# HSPA1B – Heat shock 70 kDa protein 1B, Sus scrofa

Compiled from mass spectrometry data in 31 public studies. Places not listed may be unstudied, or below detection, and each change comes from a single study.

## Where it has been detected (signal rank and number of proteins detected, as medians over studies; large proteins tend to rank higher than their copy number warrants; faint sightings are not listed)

- pancreatic ductal organoids; rank 20 of 8300 (1 study)
- duodenum; rank 33 of 3500 (1 study)
- jejunum; rank 33 of 3500 (1 study)
- ileum; rank 47 of 3300 (1 study)
- stomach pylorus; rank 49 of 3000 (1 study)
- cerebral cortex; rank 67 of 4600 (1 study)
- pancreas; rank 86 of 6900 (1 study)
- proximal colon; rank 65 of 3500 (1 study)
- caudate nucleus; rank 86 of 5100 (1 study)
- lung; rank 86 of 4200 (2 studies, 86 to 87)
- distal colon; rank 77 of 3200 (1 study)
- adenohypophysis; rank 75 of 2600 (1 study)
- WSL cells; rank 100 of 3300 (2 studies, 35 to 170)
- small intestine submucosa; rank 69 of 1300 (1 study)
- stomach fundus; rank 96 of 2400 (1 study)
- lung lower lobe; rank 110 of 3200 (1 study)
- lung upper lobe; rank 130 of 2900 (1 study)
- longissimus dorsi muscle; rank 170 of 5100 (1 study)
- airway leukocytes; rank 130 of 2400 (1 study)
- fermented sausage (Sus scrofa with Lactococcus lactis); rank 130 of 1900 (1 study)
- vocal fold; rank 140 of 1600 (1 study)
- lung; rank 250 of 4600 (1 study)
- skeletal muscle; rank 160 of 1800 (4 studies, 120 to 180)
- skeletal muscle (upper arm); rank 160 of 1600 (1 study)
- peripheral blood mononuclear cells; rank 220 of 2800 (1 study)
- cecum; rank 260 of 3500 (1 study)
- skeletal muscle (thigh); rank 180 of 1700 (1 study)
- triceps brachii muscle; rank 150 of 950 (1 study)
- liver; rank 360 of 5600 (1 study)
- heart; rank 180 of 1400 (1 study)
- WSL-R cells; rank 100 of 390 (1 study)
- biceps femoris muscle; rank 150 of 910 (1 study)
- heart; rank 230 of 1700 (3 studies, 200 to 240)
- heart left ventricle; rank 210 of 1300 (1 study)
- monocyte-derived macrophages; rank 78 of 170 (1 study)
- monocyte-derived macrophages (Sus scrofa with Suid alphaherpesvirus 1); rank 90 of 200 (1 study)
- monocyte-derived macrophages (Sus scrofa with African swine fever virus); rank 120 of 270 (1 study)
- muscle satellite cells; rank 390 of 2700 (1 study)
- liver; rank 330 of 1500 (1 study)
- blood plasma; rank 280 of 1000 (1 study)
- skeletal muscle; rank 250 of 780 (1 study)

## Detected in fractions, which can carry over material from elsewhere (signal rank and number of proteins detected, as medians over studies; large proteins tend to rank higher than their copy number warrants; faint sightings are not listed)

- oviductal fluid, extracellular vesicles; rank 20 of 180 (1 study)
- kidney, cytosol; rank 250 of 1600 (1 study)

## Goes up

- abdominal sepsis with early APRV vs sham laparotomy, in blood plasma of female Yorkshire pigs depleted of abundant proteins, 36 h into the experiment: 2.5× (n=4)
- 6 months vs 0 months old, large-body Lijiang pigs, in longissimus dorsi muscle of large-body Lijiang pigs: 2× (n=3)
- 6 months vs 0 months old, small-body Lijiang pigs, in longissimus dorsi muscle of small-body Lijiang pigs: 2.8× (n=3)

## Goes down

- Duchenne muscular dystrophy model (DMD exon 52 deletion) vs wild type, in skeletal muscle (tibialis cranialis) of 3.5-month-old pigs: 1.5× (n=3)

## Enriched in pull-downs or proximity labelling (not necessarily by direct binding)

- CP204L-GFP pull-down vs GFP alone, both infected with ASFV, in GFP-trap pull-downs from wild boar lung WSL cells stably expressing GFP or CP204L-GFP: 2× (n=4)
- VPS39-GFP pull-down vs GFP alone, uninfected, in anti-GFP pull-downs from porcine WSL lung-derived cells expressing VPS39-GFP vs anti-GFP pull-downs from porcine WSL lung-derived cells expressing GFP: 2.7× (n=3)
- VPS39-GFP pull-down vs GFP alone, ASFV-infected, in anti-GFP pull-downs from porcine WSL lung-derived cells expressing VPS39-GFP vs anti-GFP pull-downs from porcine WSL lung-derived cells expressing GFP: 2× (n=4)

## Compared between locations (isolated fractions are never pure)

- jejunum vs proximal colon, in gastrointestinal mucus of adult pig: 1.5× higher (n=3)